# Arabidopsis thaliana BAM5, Beta-amylase 5

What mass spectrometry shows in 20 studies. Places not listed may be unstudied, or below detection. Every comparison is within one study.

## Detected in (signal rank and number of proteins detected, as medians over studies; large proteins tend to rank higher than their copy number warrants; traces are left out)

- dry seed [no. 130 of 2800 (1 study)]
- cultured cells [no. 440 of 3500 (1 study)]
- whole plant [no. 820 of 4300 (2 studies, 160 to 1500)]
- seed [no. 1100 of 7800 (1 study)]
- leaf [no. 1200 of 2800 (3 studies, 980 to 2100)]
- embryo [no. 1200 of 1900 (1 study)]
- seedling [no. 2500 of 5200 (6 studies, 130 to 3400)]

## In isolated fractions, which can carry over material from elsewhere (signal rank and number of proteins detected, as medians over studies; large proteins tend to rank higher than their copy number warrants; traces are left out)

- seedling, culture medium [no. 94 of 950 (2 studies, 18 to 170)]
- leaf apoplast, apoplastic fluid (Arabidopsis thaliana with Albugo candida) [no. 520 of 2000 (1 study)]
- seed, polysomes [no. 920 of 5300 (1 study)]
- seed, monosomes [no. 1100 of 6300 (1 study)]

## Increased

- Albugo candida Nc2 infection (10 days) vs uninfected, in apoplastic fluid from leaves of Arabidopsis thaliana: 6.4-fold (n=3)
- Cvi-0 vs Col-0, imbibed seeds, monosomal fraction, in seeds of Arabidopsis thaliana accession Cvi-0 vs seeds of Arabidopsis thaliana accession Col-0: 3.2-fold (n=3)
- Cvi-0 vs Col-0, imbibed seeds, polysomal fraction, in seeds of Arabidopsis thaliana accession Cvi-0 vs seeds of Arabidopsis thaliana accession Col-0: 2.6-fold (n=3)
- 150 mM NaCl for 2 days vs untreated, in Col-0, in seedlings of Arabidopsis thaliana Col-0: quantified only in Col-0 salt (n=3)
- nitrogen starvation vs control with nitrogen, in Arabidopsis thaliana Col-0 plants: 3.9-fold (n=4)
- nitrogen starvation vs control with nitrogen, in atg5 knockout, in Arabidopsis thaliana plants: 3.7-fold (n=4)
- carbon starvation vs control with carbon, in atg7 knockout, in Arabidopsis thaliana plants: 1.6-fold (n=4)

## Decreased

- phosphate vs phosphate-starved, in Arabidopsis thaliana suspension cell cultures: 3.7-fold (n=4)
- phosphite vs phosphate-starved, in Arabidopsis thaliana suspension cell cultures: 2.6-fold (n=4)
- imbibed (48 h) vs after-ripened seeds, monosomal fraction, in seeds of Arabidopsis thaliana accession Col-0: 3.9-fold (n=3)
- imbibed (48 h) vs freshly harvested seeds, polysomal fraction, in seeds of Arabidopsis thaliana accession Col-0: 4.4-fold (n=3)
- 24 h white light vs 0 h (etiolated), in whole seedlings of Arabidopsis thaliana Col-0 grown 3 days in the dark: 2-fold (n=3)
- 48 h white light vs 0 h (etiolated), in whole seedlings of Arabidopsis thaliana Col-0 grown 3 days in the dark: 2.4-fold (n=3)
- 72 h white light vs 0 h (etiolated), in whole seedlings of Arabidopsis thaliana Col-0 grown 3 days in the dark: 6.8-fold (n=3)
- 96 h white light vs 0 h (etiolated), in whole seedlings of Arabidopsis thaliana Col-0 grown 3 days in the dark: 4.4-fold (n=3)